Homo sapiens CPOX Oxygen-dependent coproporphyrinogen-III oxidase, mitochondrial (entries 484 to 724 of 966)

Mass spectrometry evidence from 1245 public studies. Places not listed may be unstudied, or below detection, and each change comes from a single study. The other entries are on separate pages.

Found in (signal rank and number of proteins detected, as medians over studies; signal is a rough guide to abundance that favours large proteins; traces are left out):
  AC16 cells [no. 2100 of 6500 (2 studies, 1200 to 3100)]
  K029A cells [no. 2100 of 6600 (1 study)]
  H1688 cells [no. 1200 of 2200 (1 study)]
  H226 cells [no. 1500 of 3100 (1 study)]
  NLF cells [no. 1600 of 3600 (1 study)]
  differentiated neural progenitor cells [no. 2000 of 5900 (1 study)]
  temporal artery [no. 1700 of 4200 (1 study)]
  neural progenitor cells [no. 2300 of 7300 (3 studies, 1400 to 2500)]
  tumor-associated macrophages [no. 1800 of 4700 (2 studies, 1400 to 2200)]
  skin fibroblasts [no. 1700 of 4100 (9 studies, middle half 1300 to 1800)]
  bone marrow mesenchymal stromal cells [no. 1900 of 4800 (2 studies, 1600 to 2100)]
  amniotic fluid cells [no. 1400 of 2700 (1 study)]
  craniopharyngioma [no. 1600 of 3600 (1 study)]
  HAP1 cells [no. 2200 of 7000 (12 studies, middle half 1700 to 2400)]
  MCF10A cells [no. 1800 of 4500 (10 studies, middle half 1500 to 1900)]
  MDA-MB-436 cells [no. 1100 of 1600 (1 study)]
  mature monocyte-derived dendritic cells (Homo sapiens with human herpesvirus 1) [no. 1600 of 3800 (1 study)]
  iPSC-derived midbrain dopaminergic neurons [no. 2200 of 6800 (2 studies, 2200 to 2300)]
  MCF-7 cells [no. 2000 of 5400 (21 studies, middle half 1700 to 2700)]
  SNU-423 cells [no. 2200 of 6600 (1 study)]
  bone marrow mesenchymal stem cells [no. 2000 of 5500 (2 studies, 1400 to 2600)]
  HLE-B3 cells [no. 1800 of 4600 (1 study)]
  SK-HEP-1 cells [no. 1600 of 3600 (1 study)]
  KG-1 cells [no. 2100 of 6000 (1 study)]
  LGG275 astrocytoma cells [no. 2000 of 5300 (1 study)]
  mature monocyte-derived dendritic cells [no. 1700 of 3800 (1 study)]
  iPSC-derived midbrain progenitor cells [no. 2200 of 6700 (1 study)]
  MO3.13 cells [no. 1500 of 3200 (1 study)]
  MNT-1 cells [no. 2100 of 5800 (2 studies, 1900 to 2200)]
  monocytes [no. 1600 of 3400 (2 studies)]
  NB1 cells [no. 2500 of 8300 (2 studies, 2000 to 3000)]
  cardiac microtissue [no. 1600 of 3300 (1 study)]
  LNCaP-abl cells [no. 1200 of 1900 (1 study)]
  pancreatic tumor epithelium [no. 1500 of 3200 (1 study)]
  THP-1 cells [no. 2000 of 5500 (14 studies, middle half 1800 to 2400)]
  sputum [no. 1400 of 2600 (1 study)]
  P12-ICHIKAWA cells [no. 1600 of 3300 (1 study)]
  carotid artery [no. 1300 of 2200 (1 study)]
  monocyte-derived mature dendritic cells [no. 1700 of 3900 (1 study)]
  lung [no. 2100 of 5800 (5 studies, 1800 to 2600)]
  testis [no. 2100 of 5700 (1 study)]
  HSC-6 cells [no. 1600 of 3200 (1 study)]
  iPSC-derived neurons [no. 2300 of 6900 (5 studies, 1400 to 4100)]
  WI-38 cells [no. 1400 of 2500 (1 study)]
  HFE cells [no. 1100 of 1700 (1 study)]
  HK-2 cells [no. 1900 of 4600 (2 studies, 960 to 2800)]
  CaOV3 cells [no. 2000 of 5000 (1 study)]
  iPS cells [no. 1800 of 4300 (3 studies, 1600 to 2100)]
  bronchoalveolar lavage fluid [no. 1900 of 4600 (1 study)]
  colon mucosa [no. 2000 of 4900 (1 study)]
  teratoma [no. 1600 of 3400 (1 study)]
  SK-N-BE(2) cells [no. 2300 of 6600 (2 studies, 2100 to 2500)]
  THP-1 macrophages [no. 2100 of 5500 (7 studies, 1600 to 3900)]
  pluripotent stem cells [no. 2100 of 5600 (1 study)]
  soleus muscle [no. 1900 of 4700 (2 studies, 1900 to 2000)]
  RPMI-8226 cells [no. 2200 of 6200 (2 studies, 1600 to 2800)]
  H1975 cells [no. 1600 of 3000 (1 study)]
  nasal epithelium ALI culture [no. 1900 of 4300 (1 study)]
  T47D cells [no. 1900 of 4300 (6 studies, 1100 to 2700)]
  LUHMES cells [no. 2000 of 4700 (2 studies, 1800 to 2100)]
  neural stem cells [no. 2600 of 8400 (2 studies, 2000 to 3300)]
  patient-derived tumoroids [no. 2300 of 6600 (1 study)]
  HGEK-16 gingival keratinocytes (Homo sapiens with Aggregatibacter actinomycetemcomitans) [no. 1700 of 3300 (1 study)]
  stem cell-derived islets [no. 2000 of 4700 (1 study)]
  prostate cancer organoids [no. 2400 of 7100 (1 study)]
  PL45 cells [no. 1400 of 2500 (1 study)]
  colorectal tumor [no. 1800 of 4000 (5 studies, 820 to 3400)]
  NIH:OVCAR-3 cells [no. 2000 of 4900 (1 study)]
  pancreatic β-like cell spheroids [no. 1400 of 2400 (1 study)]
  A1847 cells [no. 1900 of 4400 (1 study)]
  iPSC-derived astrocytes (Homo sapiens with JC polyomavirus) [no. 2500 of 7600 (1 study)]
  coronary artery smooth muscle cells [no. 1800 of 3600 (2 studies, 1600 to 1900)]
  SUP-T1 cells [no. 1600 of 3100 (1 study)]
  UM-UC-3 cells [no. 1900 of 4100 (2 studies, 1600 to 2200)]
  OCI cells [no. 1600 of 2900 (1 study)]
  MKL-1 cells (Homo sapiens with Merkel cell polyomavirus) [no. 1800 of 3900 (1 study)]
  2102Ep cells [no. 1700 of 3200 (1 study)]
  HGEK-16 gingival keratinocytes (Homo sapiens with Aggregatibacter aphrophilus with Aggregatibacter actinomycetemcomitans) [no. 1700 of 3300 (1 study)]
  mature monocyte-derived dendritic cells (Homo sapiens with human herpesvirus 2) [no. 1800 of 3800 (1 study)]
  cerebral organoids [no. 2300 of 6100 (7 studies, 500 to 3700)]
  HPB-ALL cells [no. 1700 of 3200 (1 study)]
  metastatic tumor [no. 1300 of 2100 (1 study)]
  chronic lymphocytic leukemia cells [no. 1800 of 3800 (3 studies, 1400 to 2000)]
  nasal epithelium ALI culture (Homo sapiens with Severe acute respiratory syndrome coronavirus 2) [no. 1900 of 4300 (1 study)]
  Caki-1 cells [no. 1600 of 2800 (2 studies, 790 to 2300)]
  breast tumor [no. 2000 of 4400 (6 studies, 1300 to 3600)]
  ALL-SIL cells [no. 1700 of 3300 (1 study)]
  breast cell lines [no. 1500 of 2300 (1 study)]
  HGEK-16 gingival keratinocytes (Homo sapiens with Aggregatibacter aphrophilus) [no. 1700 of 3300 (1 study)]
  stem cell-derived cerebral organoids [no. 2200 of 5600 (1 study)]
  oral squamous cell carcinoma [no. 2000 of 4600 (1 study)]
  left ventricle [no. 2100 of 5000 (5 studies, 2000 to 2300)]
  C1R cells [no. 1400 of 2200 (1 study)]
  WaGa cells (Homo sapiens with Merkel cell polyomavirus) [no. 2000 of 4200 (1 study)]
  induced neurons [no. 2300 of 5900 (5 studies, 1400 to 3900)]
  naive T cells [no. 2200 of 5400 (1 study)]
  peripheral blood mononuclear cells [no. 2400 of 6100 (4 studies, 1800 to 3200)]
  HaCaT cells (Homo sapiens with Human alphaherpesvirus 1) [no. 2300 of 5800 (1 study)]
  skin [no. 2000 of 4200 (6 studies, 1400 to 2500)]
  monocyte-derived dendritic cells [no. 1400 of 2100 (1 study)]
  ovarian tumor [no. 2600 of 7300 (3 studies, 2300 to 2600)]
  SK-N-BE(2)-C cells [no. 2100 of 4700 (1 study)]
  monocytes (Homo sapiens with Zika virus) [no. 1600 of 2800 (1 study)]
  HGEK-16 gingival keratinocytes [no. 1700 of 3100 (1 study)]
  bone marrow leukemic blasts [no. 1400 of 2200 (1 study)]
  BEAS-2B cells [no. 2200 of 5100 (2 studies, 1700 to 2700)]
  pancreatic neuroendocrine neoplasm [no. 2600 of 7000 (1 study)]
  H1944 cells [no. 1600 of 2700 (1 study)]
  ovarian carcinoma [no. 2100 of 4400 (1 study)]
  MOLT-16 cells [no. 1800 of 3400 (1 study)]
  mesangial cells [no. 2600 of 6800 (1 study)]
  HPDE cells [no. 1600 of 2500 (1 study)]
  SCaBER cells [no. 2300 of 5400 (1 study)]
  ChiPS4 cells [no. 1900 of 3900 (1 study)]
  KM12 cells [no. 2300 of 5500 (2 studies, 1900 to 2800)]
  left ventricle myocardium [no. 1600 of 2700 (1 study)]
  iPSC-derived cardiac cells [no. 2600 of 6800 (1 study)]
  circulating osteoprogenitor cells [no. 1700 of 2900 (1 study)]
  Ramos cells [no. 2400 of 5500 (4 studies, 2100 to 2700)]
  bone marrow stromal stem cells [no. 2000 of 3700 (1 study)]
  brain [no. 2400 of 5500 (2 studies, 1500 to 3200)]
  CFPAC-1 cells [no. 1500 of 2300 (1 study)]
  platelets [no. 1900 of 3500 (3 studies, 1300 to 2400)]
  regulatory T cells [no. 1800 of 3100 (1 study)]
  HSMM-C3 cells [no. 2100 of 4100 (1 study)]
  cytotrophoblast progenitor cells [no. 1700 of 2900 (1 study)]
  RMG-1 cells [no. 1600 of 2500 (1 study)]
  head and neck squamous cell carcinoma tumor [no. 3100 of 9200 (1 study)]
  bile duct [no. 2200 of 4600 (1 study)]
  intermediate monocytes [no. 2100 of 4100 (1 study)]
  colon goblet cells [no. 2700 of 6800 (1 study)]
  myocardium [no. 2500 of 6000 (1 study)]
  NBL-S cells [no. 2000 of 3900 (1 study)]
  medulloblastoma [no. 2900 of 7700 (2 studies, 2800 to 3000)]
  osteoblasts [no. 2800 of 7100 (1 study)]
  iPSC-derived neuronal cells [no. 2900 of 7600 (1 study)]
  adipose tissue mast cells [no. 1800 of 3000 (1 study)]
  medulloblastoma tumor [no. 3000 of 8300 (1 study)]
  carotid atherosclerotic plaque [no. 2200 of 4400 (1 study)]
  OKF6/TERT1 cells [no. 2200 of 4100 (1 study)]
  HPAF-II cells [no. 2400 of 4900 (1 study)]
  brain organoids (Homo sapiens with Oropouche virus) [no. 2400 of 5200 (1 study)]
  NUGC-4 cells [no. 1600 of 2300 (1 study)]
  Caki-2 cells [no. 1900 of 3300 (1 study)]
  myotubes [no. 1700 of 2500 (3 studies, 1300 to 2200)]
  myoblasts [no. 1800 of 2700 (2 studies, 1300 to 2300)]
  adipose-derived stem cells [no. 1900 of 3100 (1 study)]
  frontal cortex [no. 2600 of 5500 (2 studies, 2400 to 2800)]
  SK-N-BE(2) cells (Homo sapiens with Human alphaherpesvirus 3) [no. 2600 of 5600 (1 study)]
  ABC-1 cells [no. 2000 of 3300 (1 study)]
  iPSC-derived neural cells [no. 3100 of 8300 (1 study)]
  skin mast cells [no. 1900 of 2900 (1 study)]
  BJ fibroblasts [no. 1700 of 2500 (1 study)]
  pancreatic stroma [no. 2500 of 5300 (1 study)]
  intracellular in epithelial cells (Pseudomonas aeruginosa with Homo sapiens) [no. 2300 of 4200 (1 study)]
  aortic valve [no. 2100 of 3800 (1 study)]
  transplanted colon organoids [no. 2400 of 4700 (1 study)]
  kidney [no. 2100 of 3700 (2 studies, 1300 to 2900)]
  neutrophils [no. 2200 of 3900 (2 studies, 1700 to 2700)]
  osteosarcoma cells [no. 2900 of 7100 (1 study)]
  liver sinusoidal endothelial cells [no. 2900 of 6800 (1 study)]
  NCI-H1650 cells [no. 2000 of 3300 (1 study)]
  mitral valve [no. 1900 of 3000 (1 study)]
  colon [no. 2400 of 4600 (4 studies, 1000 to 2800)]
  pancreas [no. 2800 of 6400 (3 studies, 1600 to 3100)]
  AsPC-1 cells [no. 2600 of 5300 (2 studies, 2400 to 2800)]
  intrahepatic cholangiocarcinoma cell lines [no. 1800 of 2700 (1 study)]
  articular chondrocytes [no. 3000 of 7200 (1 study)]
  heart [no. 2300 of 4200 (3 studies, 1600 to 2300)]
  Panc-1 cells [no. 2900 of 6600 (5 studies, 1500 to 4000)]
  OVCAR-8 cells [no. 2900 of 6300 (2 studies, 2400 to 3300)]
  HFF-1 cells (Homo sapiens with Monkeypox virus) [no. 2000 of 3000 (1 study)]
  interventricular septum [no. 2700 of 5400 (1 study)]
  Panc 10.05 cells [no. 2700 of 5500 (1 study)]
  SK-BR-3 cells [no. 2700 of 5600 (1 study)]
  A673 cells [no. 2800 of 5900 (2 studies, 2500 to 3100)]
  white matter [no. 3000 of 6900 (1 study)]
  double-positive cells [no. 2800 of 5800 (1 study)]
  brainstem organoids [no. 2000 of 3000 (1 study)]
  cortical organoids [no. 2600 of 4900 (3 studies, 2200 to 3300)]
  TIG-3 cells [no. 3000 of 6700 (1 study)]
  neurons [no. 2800 of 5800 (1 study)]
  left atrium [no. 2700 of 5300 (1 study)]
  thymus [no. 2100 of 3100 (1 study)]
  diffuse intrinsic pontine glioma cells [no. 2200 of 3300 (1 study)]
  HD-MB03 cells [no. 2500 of 4300 (2 studies, 2000 to 3000)]
  midbrain organoids [no. 3000 of 6300 (1 study)]
  Burkitt lymphoma tumor [no. 2600 of 4900 (1 study)]
  pleura [no. 2800 of 5500 (1 study)]
  exocrine pancreas parenchyma [no. 2900 of 5900 (1 study)]
  right atrium [no. 2700 of 5200 (2 studies, 2700 to 2800)]
  Capan-2 cells [no. 2700 of 4900 (1 study)]
  KARPAS-45 cells [no. 2200 of 3400 (1 study)]
  pluripotent stem cell-derived neurons [no. 2400 of 4100 (1 study)]
  JeKo-1 cells [no. 2800 of 5500 (1 study)]
  cerebral cortex [no. 3000 of 6100 (2 studies, 2800 to 3200)]
  HCC1937 cells [no. 2500 of 4100 (1 study)]
  myoblasts (Homo sapiens with Zika virus) [no. 2200 of 3300 (1 study)]
  blood neutrophils [no. 2500 of 4100 (7 studies, 1800 to 2900)]
  ileum [no. 2300 of 3500 (1 study)]
  kidney organoids [no. 2600 of 4200 (1 study)]
  KCNR cells [no. 3700 of 8700 (1 study)]
  thoracic aorta [no. 3300 of 6800 (1 study)]
  D283 Med cells [no. 3900 of 9600 (1 study)]
  telencephalic organoids [no. 3100 of 5900 (1 study)]
  iPSC-derived retinal pigment epithelium [no. 3500 of 7600 (1 study)]
  THP-1 macrophages (Homo sapiens with Vaccinia virus) [no. 3500 of 7200 (1 study)]
  thyroid gland [no. 2600 of 4100 (2 studies, 2600 to 2700)]
  skeletal muscle [no. 2800 of 4700 (3 studies, 2600 to 3200)]
  THP-1 cells (Homo sapiens with Semliki Forest virus) [no. 2900 of 4900 (1 study)]
  lymphoma cell lines [no. 4000 of 9100 (1 study)]
  iPSC-derived cortical neurons [no. 3100 of 5500 (2 studies)]
  tonsil [no. 3000 of 5000 (1 study)]
  kidney tubulointerstitium [no. 3600 of 6800 (1 study)]
  LNCaP AI cells [no. 3600 of 6700 (1 study)]
  HFFF2 cells [no. 3600 of 6700 (1 study)]
  substantia nigra [no. 3200 of 5200 (1 study)]
  kidney cortex [no. 3500 of 6200 (1 study)]
  urinary bladder [no. 3000 of 4600 (1 study)]
  hippocampus [no. 3100 of 4800 (1 study)]
  H9 embryonic stem cells [no. 3100 of 4600 (1 study)]
  MCF7 and T47D cells [no. 3900 of 7400 (1 study)]
  SEM cells [no. 4100 of 8100 (1 study)]
  tumor [no. 3600 of 6200 (1 study)]
  Mast97 cells [no. 4400 of 8700 (1 study)]
  high-grade glioma [no. 3200 of 4600 (1 study)]
  HFFF2 cells (Homo sapiens with Human betaherpesvirus 5) [no. 3900 of 6800 (1 study)]
  RC-K8 cells [no. 4200 of 7800 (1 study)]
  MAST109 cells [no. 4500 of 8700 (1 study)]
  kidney tubules [no. 3400 of 5000 (1 study)]
  retinal pigment epithelium [no. 4100 of 7100 (1 study)]
  NCI-H1568 cells [no. 4200 of 7200 (1 study)]
  hESC-derived organoids [no. 4200 of 7200 (1 study)]
  hippocampal graft (Homo sapiens with Mus musculus) [no. 4300 of 7600 (1 study)]
  pancreatic islets [no. 4200 of 6900 (1 study)]
  mammary xenograft tumor (Homo sapiens with Mus musculus) [no. 4600 of 8100 (1 study)]
  OCI-Ly1 cells [no. 4800 of 7900 (1 study)]
  prefrontal cortex [no. 5000 of 8500 (1 study)]
  exocrine pancreas [no. 4400 of 6700 (1 study)]
  iPSC-derived dopaminergic neurons [no. 5100 of 8800 (1 study)]

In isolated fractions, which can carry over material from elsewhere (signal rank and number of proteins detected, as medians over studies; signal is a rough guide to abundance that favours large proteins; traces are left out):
  HCT116 cells, mitochondria [no. 54 of 1900 (2 studies, 10 to 98)]